**At2g30880/F7F1.9 (SWAP70), Arabidopsis thaliana**

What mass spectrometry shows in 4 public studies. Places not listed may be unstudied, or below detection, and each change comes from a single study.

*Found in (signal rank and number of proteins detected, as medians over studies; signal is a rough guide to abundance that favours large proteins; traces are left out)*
- seedling | no. 2700 of 6300 (2 studies, 1900 to 3500)
- seed | no. 4400 of 7800 (1 study)
- whole plant | no. 7000 of 10000 (1 study)